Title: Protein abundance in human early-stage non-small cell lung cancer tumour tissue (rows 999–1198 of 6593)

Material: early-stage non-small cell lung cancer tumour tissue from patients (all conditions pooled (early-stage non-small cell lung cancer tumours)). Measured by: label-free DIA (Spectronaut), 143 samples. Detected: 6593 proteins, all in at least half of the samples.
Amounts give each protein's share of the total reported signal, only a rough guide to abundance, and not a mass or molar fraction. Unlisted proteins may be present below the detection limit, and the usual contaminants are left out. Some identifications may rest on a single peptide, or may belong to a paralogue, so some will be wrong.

gene,name,abundance (ppm),found_in
RAB10,Ras-related protein Rab-10,100,143/143
REEP5,Receptor expression-enhancing protein 5,100,143/143
MBOAT1,Membrane-bound glycerophospholipid O-acyltransferase 1,100,143/143
PSMC5,26S proteasome regulatory subunit 8,100,143/143
RPS29,Small ribosomal subunit protein uS14,100,143/143
NIBAN1,Protein Niban 1,100,143/143
MECP2,Methyl-CpG-binding protein 2,100,143/143
CMAS,N-acylneuraminate cytidylyltransferase,100,143/143
ACBD3,Golgi resident protein GCP60,100,143/143
DYNC1I2,Cytoplasmic dynein 1 intermediate chain 2,100,143/143
TRAK1,Trafficking kinesin-binding protein 1,100,143/143
FLII,Protein flightless-1 homolog,100,143/143
NUTF2,Nuclear transport factor 2,100,143/143
UFC1,Ubiquitin-fold modifier-conjugating enzyme 1,100,143/143
EIF3I,Eukaryotic translation initiation factor 3 subunit I,100,143/143
AZU1,Azurocidin,100,143/143
ATP6V1G1,V-type proton ATPase subunit G 1,100,143/143
PSAP,Prosaposin,100,143/143
SEC24C,Protein transport protein Sec24C,100,143/143
NOP56,Nucleolar protein 56,100,143/143
API5,Apoptosis inhibitor 5,100,143/143
PSMD4,26S proteasome non-ATPase regulatory subunit 4,100,143/143
GMPS,GMP synthase [glutamine-hydrolyzing],100,143/143
PDHA1,"Pyruvate dehydrogenase E1 component subunit alpha, somatic form, mitochondrial",100,143/143
FHDC1,FH2 domain-containing protein 1,100,143/143
PYGL,"Glycogen phosphorylase, liver form",100,143/143
TBCB,Tubulin-folding cofactor B,100,143/143
VAPB,Vesicle-associated membrane protein-associated protein B/C,100,143/143
XPO1,Exportin-1,100,143/143
USP7,Ubiquitin carboxyl-terminal hydrolase 7,100,143/143
GSTT1,Glutathione S-transferase theta-1,100,142/143
COL1A1,Collagen alpha-1(I) chain,100,142/143
DDAH1,"N(G),N(G)-dimethylarginine dimethylaminohydrolase 1",100,143/143
TPX2,Targeting protein for Xklp2,100,143/143
AHSG,Alpha-2-HS-glycoprotein,100,143/143
NAP1L4,Nucleosome assembly protein 1-like 4,100,143/143
AEBP1,Adipocyte enhancer-binding protein 1,99,143/143
PSMD13,26S proteasome non-ATPase regulatory subunit 13,99,143/143
ERLIN2,Erlin-2,99,143/143
APOB,Apolipoprotein B-100,99,143/143
ALDH1B1,"Aldehyde dehydrogenase X, mitochondrial",99,143/143
ITIH1,Inter-alpha-trypsin inhibitor heavy chain H1,99,143/143
CCSER2,Serine-rich coiled-coil domain-containing protein 2,99,143/143
DCTN1,Dynactin subunit 1,99,143/143
LMAN1,Protein ERGIC-53,99,143/143
PPP3CA,Protein phosphatase 3 catalytic subunit alpha,99,143/143
ABCA7,Phospholipid-transporting ATPase ABCA7,99,143/143
IGLV3-21,Immunoglobulin lambda variable 3-21,98,142/143
NMT1,Glycylpeptide N-tetradecanoyltransferase 1,98,143/143
DCTN2,Dynactin subunit 2,98,143/143
SRSF1,Serine/arginine-rich splicing factor 1,98,143/143
RAB14,Ras-related protein Rab-14,98,143/143
LRRC47,Leucine-rich repeat-containing protein 47,98,143/143
FUNDC2,FUN14 domain-containing protein 2,97,143/143
RAB6B,Ras-related protein Rab-6B,97,143/143
EMD,Emerin,97,143/143
PTPN6,Tyrosine-protein phosphatase non-receptor type 6,97,143/143
AFM,Afamin,97,143/143
NAALADL2,Inactive N-acetylated-alpha-linked acidic dipeptidase-like protein 2,97,143/143
RPL9,Large ribosomal subunit protein uL6,97,143/143
PLPBP,Pyridoxal phosphate homeostasis protein,97,143/143
ACADSB,"Short/branched chain specific acyl-CoA dehydrogenase, mitochondrial",96,143/143
LPCAT1,Lysophosphatidylcholine acyltransferase 1,96,143/143
TAP1,Antigen peptide transporter 1,96,143/143
UQCRC1,"Cytochrome b-c1 complex subunit 1, mitochondrial",96,143/143
SF3A1,Splicing factor 3A subunit 1,96,143/143
LYPLA1,Acyl-protein thioesterase 1,96,143/143
CARS1,"Cysteine--tRNA ligase, cytoplasmic",96,143/143
BROX,BRO1 domain-containing protein BROX,96,143/143
DEFA1/DEFA3,Neutrophil defensin 1,96,143/143
RMDN3,Regulator of microtubule dynamics protein 3,95,143/143
HNRNPH2,Heterogeneous nuclear ribonucleoprotein H2,95,143/143
TXNRD1,"Thioredoxin reductase 1, cytoplasmic",95,143/143
GTF2I,General transcription factor II-I,95,143/143
PTPA,Serine/threonine-protein phosphatase 2A activator,95,143/143
ARPC3,Actin-related protein 2/3 complex subunit 3,95,143/143
AGT,Angiotensinogen,95,143/143
DLAT,"Dihydrolipoyllysine-residue acetyltransferase component of pyruvate dehydrogenase complex, mitochondrial",95,143/143
STX7,Syntaxin-7,95,143/143
PTTG1IP,Pituitary tumor-transforming gene 1 protein-interacting protein,94,143/143
FLOT1,Flotillin-1,94,143/143
CAD,Multifunctional protein CAD,94,143/143
PSPC1,Paraspeckle component 1,94,143/143
TOM1,Target of Myb1 membrane trafficking protein,94,143/143
RTN4,Reticulon-4,94,143/143
ALCAM,CD166 antigen,94,143/143
PALS1,Protein PALS1,94,143/143
EIF3E,Eukaryotic translation initiation factor 3 subunit E,94,143/143
GPX3,Glutathione peroxidase 3,94,143/143
HARS1,"Histidine--tRNA ligase, cytoplasmic",94,143/143
NDUFS8,"NADH dehydrogenase [ubiquinone] iron-sulfur protein 8, mitochondrial",93,143/143
SNX5,Sorting nexin-5,93,143/143
DYNC1LI2,Cytoplasmic dynein 1 light intermediate chain 2,93,143/143
LYZ,Lysozyme C,93,143/143
DEK,Protein DEK,93,143/143
FDXR,"NADPH:adrenodoxin oxidoreductase, mitochondrial",93,143/143
SCRN1,Secernin-1,93,143/143
LXN,Latexin,93,143/143
LSM7,U6 snRNA-associated Sm-like protein LSm7,93,143/143
AP2A1,AP-2 complex subunit alpha-1,93,143/143
PRKAR1B,cAMP-dependent protein kinase type I-beta regulatory subunit,92,143/143
TNS1,Tensin-1,92,143/143
U2AF2,Splicing factor U2AF 65 kDa subunit,92,143/143
GLB1,Beta-galactosidase,92,143/143
ACSL1,Long-chain-fatty-acid--CoA ligase 1,92,143/143
SFXN1,Sideroflexin-1,92,143/143
SCCPDH,Saccharopine dehydrogenase-like oxidoreductase,92,143/143
ETHE1,"Persulfide dioxygenase ETHE1, mitochondrial",92,143/143
GNS,N-acetylglucosamine-6-sulfatase,92,143/143
ALDH7A1,Alpha-aminoadipic semialdehyde dehydrogenase,92,143/143
SNRNP200,U5 small nuclear ribonucleoprotein 200 kDa helicase,91,143/143
NUCB1,Nucleobindin-1,91,143/143
TSN,Translin,91,143/143
SLC25A11,Mitochondrial 2-oxoglutarate/malate carrier protein,91,143/143
EIF4E,Eukaryotic translation initiation factor 4E,91,143/143
CYFIP1,Cytoplasmic FMR1-interacting protein 1,91,143/143
LANCL1,Glutathione S-transferase LANCL1,91,143/143
PHF8,Histone lysine demethylase PHF8,91,143/143
SNX2,Sorting nexin-2,91,143/143
RASA4,Ras GTPase-activating protein 4,90,143/143
PYCR1,"Pyrroline-5-carboxylate reductase 1, mitochondrial",90,143/143
FARSB,Phenylalanine--tRNA ligase beta subunit,90,143/143
FHL1,Four and a half LIM domains protein 1,90,143/143
NCSTN,Nicastrin,90,143/143
TMEM33,Transmembrane protein 33,90,143/143
AP1G1,AP-1 complex subunit gamma-1,90,143/143
TOR1AIP1,Torsin-1A-interacting protein 1,90,143/143
FYCO1,FYVE and coiled-coil domain-containing protein 1,89,143/143
RO60,RNA-binding protein RO60,89,143/143
PITPNB,Phosphatidylinositol transfer protein beta isoform,89,143/143
DSTN,Destrin,89,143/143
NIT1,Deaminated glutathione amidase,89,143/143
PDLIM5,PDZ and LIM domain protein 5,89,143/143
MYO1B,Unconventional myosin-Ib,89,143/143
HNRNPD,Heterogeneous nuclear ribonucleoprotein D0,89,143/143
GSDMD,Gasdermin-D,89,143/143
NSUN2,RNA cytosine C(5)-methyltransferase NSUN2,89,143/143
NCEH1,Neutral cholesterol ester hydrolase 1,89,143/143
RABEP1,Rab GTPase-binding effector protein 1,89,143/143
SULF2,Extracellular sulfatase Sulf-2,89,143/143
MYH14,Myosin-14,89,143/143
RAB25,Ras-related protein Rab-25,89,143/143
LAMB1,Laminin subunit beta-1,88,143/143
FCER1G,High affinity immunoglobulin epsilon receptor subunit gamma,88,143/143
EDF1,Endothelial differentiation-related factor 1,88,143/143
C8A,Complement component C8 alpha chain,88,143/143
TBCK,TBC domain-containing protein kinase-like protein,87,143/143
IPO7,Importin-7,87,143/143
WASF2,Actin-binding protein WASF2,87,143/143
SAMM50,Sorting and assembly machinery component 50 homolog,87,143/143
MGAT3,"Beta-1,4-mannosyl-glycoprotein 4-beta-N-acetylglucosaminyltransferase",87,143/143
LIMA1,LIM domain and actin-binding protein 1,87,143/143
AP2A2,adaptor related protein complex 2 alpha 2 subunit,87,143/143
MCAM,Cell surface glycoprotein MUC18,87,143/143
ATP5PB,"ATP synthase peripheral stalk subunit b, mitochondrial",86,143/143
CTSA,Lysosomal protective protein,86,143/143
SGTA,Small glutamine-rich tetratricopeptide repeat-containing protein alpha,86,143/143
FAHD1,"Oxaloacetate tautomerase FAHD1, mitochondrial",86,143/143
ATP2B4,Plasma membrane calcium-transporting ATPase 4,86,143/143
EPX,Eosinophil peroxidase,86,143/143
PDCD4,Programmed cell death protein 4,86,143/143
UBE2E2/UBE2E3,Ubiquitin-conjugating enzyme E2 E2,86,143/143
SUPT16H,FACT complex subunit SPT16,86,143/143
LSP1,Lymphocyte-specific protein 1,85,143/143
ATP5ME,"ATP synthase F(0) complex subunit e, mitochondrial",85,143/143
PRPF8,Pre-mRNA-processing-splicing factor 8,85,143/143
QDPR,Dihydropteridine reductase,85,143/143
VKORC1,Vitamin K epoxide reductase complex subunit 1,85,143/143
IMPDH2,Inosine-5'-monophosphate dehydrogenase 2,85,143/143
ASB6,Ankyrin repeat and SOCS box protein 6,85,143/143
ATP1A2,Sodium/potassium-transporting ATPase subunit alpha-2,85,143/143
APPL1,DCC-interacting protein 13-alpha,85,143/143
HLA-DPB1,"HLA class II histocompatibility antigen, DP beta 1 chain",85,141/143
S100P,Protein S100-P,85,142/143
PGK2,Phosphoglycerate kinase 2,85,142/143
OAT,"Ornithine aminotransferase, mitochondrial",84,143/143
UFL1,E3 UFM1-protein ligase 1,84,143/143
FBLN5,Fibulin-5,84,143/143
PMS1,PMS1 protein homolog 1,84,143/143
DNAJA1,DnaJ homolog subfamily A member 1,84,143/143
FLOT2,Flotillin-2,84,143/143
IVD,"Isovaleryl-CoA dehydrogenase, mitochondrial",84,143/143
CLINT1,Clathrin interactor 1,84,143/143
MICAL3,[F-actin]-monooxygenase MICAL3,84,143/143
VAPA,Vesicle-associated membrane protein-associated protein A,84,143/143
HSD17B12,Very-long-chain 3-oxoacyl-CoA reductase,84,143/143
FAM98B,Protein FAM98B,84,143/143
UBA52,Ubiquitin-ribosomal protein eL40 fusion protein,84,143/143
MYDGF,Myeloid-derived growth factor,84,143/143
FKBP9,Peptidyl-prolyl cis-trans isomerase FKBP9,84,143/143
RAP1B,Ras-related protein Rap-1b,83,143/143
PLP2,Proteolipid protein 2,83,143/143
RAB18,Ras-related protein Rab-18,83,143/143
DYNLL2,"Dynein light chain 2, cytoplasmic",83,143/143
ACADS,"Short-chain specific acyl-CoA dehydrogenase, mitochondrial",83,143/143
DDX21,Nucleolar RNA helicase 2,82,143/143
EIF2A,Eukaryotic translation initiation factor 2A,82,143/143
ARHGEF1,Rho guanine nucleotide exchange factor 1,82,143/143
CSE1L,Exportin-2,82,143/143
PON1,Serum paraoxonase/arylesterase 1,82,143/143